F9F8.12, Outer membrane OMP85 family protein, Arabidopsis thaliana

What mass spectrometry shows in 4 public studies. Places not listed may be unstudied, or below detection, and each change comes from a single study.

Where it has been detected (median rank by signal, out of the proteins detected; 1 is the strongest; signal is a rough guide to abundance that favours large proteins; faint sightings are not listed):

• mature pollen  #1100 of 3700 (1 study)
• seed  #2400 of 7800 (1 study)
• seedling  #3000 of 6800 (1 study)
• whole plant  #5300 of 10000 (1 study)